Proteins in the soluble nuclear extract of Drosophila L2-4 cultured cells (1 to 236 of 3787)

Drosophila L2-4 cells, an S2-lineage culture, were grown with or without a synthetic foldamer that mimics double-stranded DNA, then fractionated with a commercial kit. This page describes the soluble nuclear extract, the nuclear proteins released before chromatin is digested, with both conditions combined.

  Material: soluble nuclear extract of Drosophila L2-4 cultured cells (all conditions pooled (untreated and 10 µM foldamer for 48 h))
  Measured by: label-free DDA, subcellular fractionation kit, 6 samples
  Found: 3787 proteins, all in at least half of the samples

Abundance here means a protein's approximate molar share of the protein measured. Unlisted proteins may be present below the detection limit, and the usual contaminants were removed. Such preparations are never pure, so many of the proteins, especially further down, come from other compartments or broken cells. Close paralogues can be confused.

| gene | name | share (%) | found in |
| --- | --- | --- | --- |
| eEF1alpha1 | Elongation factor 1-alpha 1 | 3.8 | 6/6 |
| Act5C | Actin-5C | 1.5 | 6/6 |
| eEF1gamma | Elongation factor 1-gamma | 1.3 | 6/6 |
| Hsp83 | Heat shock protein 83 | 1.2 | 6/6 |
| Hsc70-4 | Heat shock 70 kDa protein cognate 4 | 1.1 | 6/6 |
| Nlp | Nucleoplasmin-like protein | 1.1 | 6/6 |
| fabp | Fatty acid binding protein, isoform B | 0.9 | 6/6 |
| RpS8 | Small ribosomal subunit protein eS8 | 0.83 | 6/6 |
| RpS9 | Small ribosomal subunit protein uS4 | 0.79 | 6/6 |
| RpS25 | Small ribosomal subunit protein eS25 | 0.78 | 6/6 |
| RpS27A/RpL40/Ubi-p63E | Ubiquitin-ribosomal protein eS31 fusion protein | 0.77 | 6/6 |
| Dmel\CG2852 | Peptidyl-prolyl cis-trans isomerase | 0.76 | 6/6 |
| RpLP1 | Large ribosomal subunit protein P1 | 0.75 | 6/6 |
| eEF2 | Eukaryotic translation elongation factor 2 | 0.75 | 6/6 |
| Hsc70-3 | Endoplasmic reticulum chaperone BiP | 0.73 | 6/6 |
| RpS24 | 40S ribosomal protein S24 | 0.72 | 6/6 |
| ERp60 | Protein disulfide-isomerase | 0.71 | 6/6 |
| eEF1delta | Probable elongation factor 1-delta | 0.7 | 6/6 |
| RpS18 | Small ribosomal subunit protein uS13 | 0.66 | 6/6 |
| RpS16 | Small ribosomal subunit protein uS9 | 0.66 | 6/6 |
| RpS7 | Small ribosomal subunit protein eS7 | 0.64 | 6/6 |
| RpL14 | Large ribosomal subunit protein eL14 | 0.63 | 6/6 |
| alphaTub84B/alphaTub84D/alphaTub85E | Tubulin alpha-1 chain | 0.63 | 6/6 |
| RpS26 | Small ribosomal subunit protein eS26 | 0.61 | 6/6 |
| sqd | RNA-binding protein squid | 0.58 | 6/6 |
| RpL36 | Large ribosomal subunit protein eL36 | 0.56 | 6/6 |
| sesB | ADP,ATP carrier protein | 0.55 | 6/6 |
| RpLP0 | Large ribosomal subunit protein uL10 | 0.54 | 6/6 |
| Manf | Mesencephalic astrocyte-derived neurotrophic factor homolog | 0.54 | 6/6 |
| RpS23 | Small ribosomal subunit protein uS12 | 0.53 | 6/6 |
| Tctp | Translationally-controlled tumor protein homolog | 0.53 | 6/6 |
| RpS15Aa | Small ribosomal subunit protein uS8A | 0.51 | 6/6 |
| betaTub56D | Tubulin beta-1 chain | 0.51 | 6/6 |
| tsr | Cofilin/actin-depolymerizing factor homolog | 0.51 | 6/6 |
| RpS3A | Small ribosomal subunit protein eS1 | 0.49 | 6/6 |
| Chd64 | Transgelin | 0.49 | 6/6 |
| porin | Voltage-dependent anion-selective channel | 0.49 | 6/6 |
| RpL18A | Large ribosomal subunit protein eL20 | 0.48 | 6/6 |
| CG13364 | Translation machinery-associated protein 7 homolog | 0.46 | 6/6 |
| Pdi | Protein disulfide-isomerase | 0.46 | 6/6 |
| Moe | Moesin/ezrin/radixin homolog 1 | 0.45 | 6/6 |
| RpL28 | Large ribosomal subunit protein eL28 | 0.45 | 6/6 |
| scu | 3-hydroxyacyl-CoA dehydrogenase type-2 | 0.43 | 6/6 |
| RpL35 | 60S ribosomal protein L35 | 0.43 | 6/6 |
| RpL21 | 60S ribosomal protein L21 | 0.43 | 6/6 |
| RpL13 | Large ribosomal subunit protein eL13 | 0.43 | 6/6 |
| 14-3-3epsilon | 14-3-3 protein epsilon | 0.42 | 6/6 |
| RpL10Ab | Large ribosomal subunit protein uL1 | 0.42 | 6/6 |
| RpS13 | Small ribosomal subunit protein uS15 | 0.42 | 6/6 |
| RpS3 | Small ribosomal subunit protein uS3 | 0.4 | 6/6 |
| smt3 | Small ubiquitin-related modifier | 0.4 | 6/6 |
| RpL7 | Large ribosomal subunit protein uL30 | 0.4 | 6/6 |
| awd | Nucleoside diphosphate kinase | 0.4 | 6/6 |
| Nph | GEO09167p1 | 0.39 | 6/6 |
| RpS14b/RpS14a | Small ribosomal subunit protein uS11B | 0.39 | 6/6 |
| RpL32 | Large ribosomal subunit protein eL32 | 0.39 | 6/6 |
| ATPsynbeta | ATP synthase subunit beta, mitochondrial | 0.37 | 6/6 |
| RpL26 | GEO07453p1 | 0.37 | 6/6 |
| CaBP1 | Protein disulfide-isomerase A6 homolog | 0.37 | 6/6 |
| RpL18 | Large ribosomal subunit protein eL18 | 0.37 | 6/6 |
| RpS19a | Small ribosomal subunit protein eS19A | 0.37 | 6/6 |
| RpL27 | 60S ribosomal protein L27 | 0.37 | 6/6 |
| RpS17 | Small ribosomal subunit protein eS17 | 0.37 | 6/6 |
| RpL24 | Large ribosomal subunit protein eL24 | 0.36 | 6/6 |
| RpL4 | Large ribosomal subunit protein uL4 | 0.35 | 6/6 |
| RpS11 | Small ribosomal subunit protein uS17 | 0.35 | 6/6 |
| RpL6 | 60S ribosomal protein L6 | 0.35 | 6/6 |
| RpL11 | Large ribosomal subunit protein uL5 | 0.35 | 6/6 |
| RpS6 | Small ribosomal subunit protein eS6 | 0.34 | 6/6 |
| RpS4 | Small ribosomal subunit protein eS4 | 0.34 | 6/6 |
| RpL23 | Large ribosomal subunit protein uL14 | 0.34 | 6/6 |
| RpL9 | Large ribosomal subunit protein uL6 | 0.34 | 6/6 |
| Hrb87F | Heterogeneous nuclear ribonucleoprotein 87F | 0.33 | 6/6 |
| Arf1 | ADP-ribosylation factor 1 | 0.33 | 6/6 |
| RpL7A | Large ribosomal subunit protein eL8 | 0.33 | 6/6 |
| RpL27A | Large ribosomal subunit protein uL15 | 0.33 | 6/6 |
| Nacalpha | Nascent polypeptide-associated complex subunit alpha | 0.32 | 6/6 |
| RpS2 | Small ribosomal subunit protein uS5 | 0.32 | 6/6 |
| RpLP2 | Large ribosomal subunit protein P2 | 0.32 | 6/6 |
| blw | ATP synthase subunit alpha, mitochondrial | 0.31 | 6/6 |
| Hsp60A | Heat shock protein 60A | 0.31 | 6/6 |
| RpS27 | 40S ribosomal protein S27 | 0.31 | 6/6 |
| Phb1 | Prohibitin 1 | 0.31 | 6/6 |
| RpS28b | Small ribosomal subunit protein eS28 | 0.31 | 6/6 |
| eEF5 | Eukaryotic translation initiation factor 5A | 0.31 | 6/6 |
| GstT1 | Glutathione S transferase T1 | 0.3 | 6/6 |
| Echs1 | Enoyl-CoA hydratase, short chain 1, isoform A | 0.3 | 6/6 |
| Dmel\CG4598 | Enoyl-CoA delta isomerase 1, mitochondrial | 0.3 | 6/6 |
| Ran | GTP-binding nuclear protein Ran | 0.3 | 6/6 |
| RpL31 | Large ribosomal subunit protein eL31 | 0.29 | 6/6 |
| BEST:CK01296 | Signal sequence receptor subunit gamma | 0.28 | 6/6 |
| RpL34a | 60S ribosomal protein L34 | 0.28 | 6/6 |
| eEF1beta | Probable elongation factor 1-beta | 0.28 | 6/6 |
| RpL35A | 60S ribosomal protein L35a | 0.28 | 6/6 |
| RpL15 | Large ribosomal subunit protein eL15 | 0.27 | 6/6 |
| BEST:CK00496 | Uncharacterized protein, isoform A | 0.26 | 6/6 |
| Tapdelta | Signal sequence receptor subunit delta | 0.26 | 6/6 |
| Jupiter | Microtubule-associated protein Jupiter | 0.26 | 6/6 |
| CG6994 | ATP-dependent RNA helicase | 0.25 | 5/6 |
| RpL5 | Large ribosomal subunit protein uL18 | 0.25 | 6/6 |
| bic | Transcription factor BTF3 | 0.24 | 6/6 |
| eIF4A | Eukaryotic initiation factor 4A | 0.24 | 6/6 |
| His4 | Histone H4 | 0.24 | 6/6 |
| RpL23A | FI01658p | 0.24 | 6/6 |
| RpS10b | Small ribosomal subunit protein eS10B | 0.24 | 6/6 |
| Hsc70-5 | Heat shock 70 kDa protein cognate 5 | 0.23 | 6/6 |
| RpL30 | 60S ribosomal protein L30 | 0.23 | 6/6 |
| Prx2 | Peroxiredoxin 2 | 0.23 | 6/6 |
| Argk1 | Arginine kinase 1 | 0.23 | 6/6 |
| kra | Protein krasavietz | 0.23 | 6/6 |
| Tudor-SN | Staphylococcal nuclease domain-containing protein 1 | 0.23 | 6/6 |
| Calr | Calreticulin | 0.21 | 6/6 |
| Cyp1 | Peptidyl-prolyl cis-trans isomerase | 0.21 | 6/6 |
| RpL12 | 60S ribosomal protein L12 | 0.21 | 6/6 |
| cPges | Cytosolic Prostaglandin E synthase | 0.21 | 6/6 |
| His2B | Histone H2B | 0.2 | 6/6 |
| Gapdh2 | Glyceraldehyde-3-phosphate dehydrogenase 2 | 0.2 | 6/6 |
| pAbp | Polyadenylate-binding protein | 0.2 | 6/6 |
| RpL3 | Large ribosomal subunit protein uL3 | 0.2 | 6/6 |
| Fkbp12 | Peptidyl-prolyl cis-trans isomerase Fkbp12 | 0.2 | 6/6 |
| RpL8 | Large ribosomal subunit protein uL2 | 0.2 | 6/6 |
| Dmel\CG14715 | Peptidylprolyl isomerase | 0.2 | 6/6 |
| Bacc | Bacchus | 0.19 | 6/6 |
| Hsp68 | Heat shock protein 68 | 0.19 | 6/6 |
| Fkbp39 | 39 kDa FK506-binding nuclear protein | 0.19 | 6/6 |
| mtSSB | Single-stranded DNA-binding protein, mitochondrial | 0.18 | 6/6 |
| Nap1 | LD21576p | 0.18 | 6/6 |
| Fib | rRNA 2'-O-methyltransferase fibrillarin | 0.18 | 6/6 |
| Tcp-1zeta | Chaperonin containing TCP1 subunit 6 | 0.18 | 6/6 |
| Rack1 | Small ribosomal subunit protein RACK1 | 0.17 | 6/6 |
| RpL13A | Large ribosomal subunit protein uL13 | 0.17 | 6/6 |
| Ost48 | Dolichyl-diphosphooligosaccharide--protein glycosyltransferase 48 kDa subunit | 0.17 | 6/6 |
| AnxB9 | Annexin B9 | 0.17 | 6/6 |
| Jwa | PRA1 family protein | 0.17 | 6/6 |
| CCT8 | CCT-theta | 0.17 | 6/6 |
| Gp93 | Heat shock protein 83 | 0.17 | 6/6 |
| RpS15 | 40S ribosomal protein S15 | 0.16 | 6/6 |
| nop5 | Nucleolar protein 58 | 0.16 | 6/6 |
| HmgD | High mobility group protein D | 0.16 | 6/6 |
| Acaa | HL08109p | 0.16 | 6/6 |
| Dmel\CG3226 | Calcyclin-binding protein | 0.15 | 6/6 |
| RpL22 | Large ribosomal subunit protein eL22 | 0.15 | 6/6 |
| Dmel\CG13887 | Endoplasmic reticulum transmembrane protein | 0.15 | 6/6 |
| sta | Small ribosomal subunit protein uS2 | 0.15 | 6/6 |
| Mdh2 | Malate dehydrogenase | 0.15 | 6/6 |
| Cs1 | Probable citrate synthase, mitochondrial | 0.15 | 6/6 |
| RpL17 | Large ribosomal subunit protein uL22 | 0.15 | 6/6 |
| zip | Zipper, isoform C | 0.15 | 6/6 |
| Aldh | Aldehyde dehydrogenase | 0.15 | 6/6 |
| Hrb27C | Heterogeneous nuclear ribonucleoprotein 27C | 0.15 | 6/6 |
| Phb2 | Prohibitin | 0.14 | 6/6 |
| Rab11 | Rab11 | 0.14 | 6/6 |
| CG5364 | Dolichyl-diphosphooligosaccharide--protein glycosyltransferase subunit 1 | 0.14 | 6/6 |
| Hel25E | ATP-dependent RNA helicase WM6 | 0.14 | 6/6 |
| ATPsyndelta | ATP synthase, delta subunit, isoform A | 0.14 | 6/6 |
| Cyt-c-p | Cytochrome c-2 | 0.14 | 6/6 |
| Dad1 | Dolichyl-diphosphooligosaccharide--protein glycosyltransferase subunit DAD1 | 0.14 | 6/6 |
| twr | Signal peptidase complex catalytic subunit SEC11 | 0.14 | 6/6 |
| Hop | Stress-induced-phosphoprotein 1 | 0.14 | 6/6 |
| Gale | UDP-glucose 4-epimerase | 0.13 | 6/6 |
| mod | DNA-binding protein modulo | 0.13 | 6/6 |
| Pyk | Pyruvate kinase | 0.13 | 6/6 |
| chic | Profilin | 0.13 | 6/6 |
| BcDNA:RE18604 | FI06482p | 0.13 | 6/6 |
| nudC | Nuclear migration protein nudC | 0.13 | 6/6 |
| RpL19 | Large ribosomal subunit protein eL19 | 0.13 | 6/6 |
| 14-3-3zeta | 14-3-3 protein zeta | 0.13 | 6/6 |
| P32 | CG6459 protein | 0.13 | 6/6 |
| eRF1 | Eukaryotic peptide chain release factor subunit 1 | 0.13 | 6/6 |
| Inos | Inositol-3-phosphate synthase | 0.12 | 6/6 |
| scf | Reticulocalbin-3 | 0.12 | 6/6 |
| RpL38 | Large ribosomal subunit protein eL38 | 0.12 | 6/6 |
| Df31 | Anon1A4 | 0.12 | 6/6 |
| Tmem214 | AT01533p | 0.12 | 6/6 |
| CCT2 | CCT-beta | 0.12 | 6/6 |
| Trx2 | Thioredoxin-2 | 0.12 | 6/6 |
| Eno | Enolase | 0.12 | 6/6 |
| PHGPx | Glutathione peroxidase | 0.12 | 6/6 |
| UQCR-C2 | AT02348p | 0.12 | 6/6 |
| EG:25E8.1 | EG:25E8.1 protein | 0.12 | 6/6 |
| pnut | Protein peanut | 0.12 | 6/6 |
| Tcp-1eta | T-complex protein 1 subunit eta | 0.11 | 6/6 |
| Rab10 | LD39986p | 0.11 | 6/6 |
| Mfe2 | Peroxisomal multifunctional enzyme type 2 | 0.11 | 6/6 |
| 128up | Guanylate binding protein 128up | 0.11 | 6/6 |
| anon-WO0153538.36 | Acetyl-CoA deacylase | 0.11 | 6/6 |
| RpS5a/RpS5b | Small ribosomal subunit protein uS7A | 0.11 | 6/6 |
| dUTPase | Deoxyuridine 5-triphosphate nucleotidohydrolase | 0.11 | 6/6 |
| Nop56 | Nucleolar protein 56 | 0.11 | 6/6 |
| Dp1 | Dodeca-satellite-binding protein 1, isoform A | 0.11 | 6/6 |
| Eb1 | Microtubule-associated protein RP/EB family member 1 | 0.11 | 6/6 |
| Gdi | Rab GDP dissociation inhibitor | 0.1 | 6/6 |
| Hmu | Adipocyte plasma membrane-associated protein Hemomucin | 0.1 | 6/6 |
| RpL29 | Large ribosomal subunit protein eL29 | 0.1 | 6/6 |
| anon-WO0118547.398 | LD45254p | 0.1 | 6/6 |
| Mtpalpha | Enoyl-CoA hydratase | 0.1 | 6/6 |
| Septin2 | Septin-2 | 0.1 | 6/6 |
| CCT3 | T-complex protein 1 subunit gamma | 0.1 | 6/6 |
| B52 | Serine-arginine protein 55 | 0.1 | 6/6 |
| ATPsyngamma | ATP synthase subunit gamma, mitochondrial | 0.1 | 6/6 |
| RpS12 | Small ribosomal subunit protein eS12 | 0.1 | 6/6 |
| regucalcin | Regucalcin homologue | 0.099 | 6/6 |
| Cct5 | CCT-epsilon | 0.099 | 6/6 |
| Dmel\CG10527 | Farnesoic acid O-methyl transferase domain-containing protein | 0.098 | 6/6 |
| skap | Succinate--CoA ligase | 0.098 | 6/6 |
| Pen | Importin subunit alpha | 0.096 | 6/6 |
| deltaCOP | Coatomer subunit delta | 0.095 | 6/6 |
| Ald1 | Fructose-bisphosphate aldolase | 0.095 | 6/6 |
| Hrb98DE | Heterogeneous nuclear ribonucleoprotein A1 | 0.094 | 6/6 |
| eIF3j | Eukaryotic translation initiation factor 3 subunit J | 0.094 | 6/6 |
| CCT1 | T-complex protein 1 subunit alpha | 0.093 | 6/6 |
| l(1)G0320 | Signal sequence receptor subunit alpha | 0.093 | 6/6 |
| SsRbeta | Translocon-associated protein subunit beta | 0.092 | 6/6 |
| OstDelta | Dolichyl-diphosphooligosaccharide--protein glycosyltransferase subunit 2 | 0.092 | 6/6 |
| bai | Transmembrane emp24 domain-containing protein bai | 0.09 | 6/6 |
| Past1 | EH domain containing protein | 0.089 | 6/6 |
| cg7461 | Very long-chain specific acyl-CoA dehydrogenase, mitochondrial | 0.088 | 6/6 |
| His1 | Histone H1 | 0.088 | 6/6 |
| GstE6 | Glutathione S transferase E6 | 0.087 | 6/6 |
| Pgd | 6-phosphogluconate dehydrogenase, decarboxylating | 0.087 | 6/6 |
| Idh | Isocitrate dehydrogenase | 0.086 | 6/6 |
| His3 | Histone H3 | 0.085 | 6/6 |
| Aats-asp | Aspartate--tRNA ligase, cytoplasmic | 0.084 | 6/6 |
| GstT4 | GH16740p | 0.084 | 6/6 |
| ETFB | Electron transfer flavoprotein subunit beta | 0.082 | 6/6 |
| Dmel\CG2064 | NADP-retinol dehydrogenase | 0.082 | 6/6 |
| RpL37-1 | Large ribosomal subunit protein eL37A | 0.081 | 6/6 |
| TER94 | Transitional endoplasmic reticulum ATPase TER94 | 0.081 | 6/6 |
| Sec13 | Protein SEC13 homolog | 0.081 | 6/6 |
| RpS20 | Small ribosomal subunit protein uS10 | 0.08 | 6/6 |
| Nurf-38 | Inorganic pyrophosphatase | 0.08 | 6/6 |
| Sps1 | Inactive selenide, water dikinase-like protein | 0.078 | 6/6 |
| Shmt | Serine hydroxymethyltransferase | 0.077 | 6/6 |
| SERCA | Calcium-transporting ATPase sarcoplasmic/endoplasmic reticulum type | 0.077 | 6/6 |
| Ndf | Cytokine-like nuclear factor N-PAC | 0.077 | 6/6 |
| Vap-33A | VAMP-associated protein 33kDa, isoform A | 0.077 | 6/6 |

This fraction is far from pure. Elongation factors 1-alpha, 1-gamma and 1-delta, many ribosomal proteins and the ER chaperones BiP, ERp60 and PDI rank near the top. Nuclear proteins such as nucleoplasmin-like protein and the hnRNP squid are also prominent.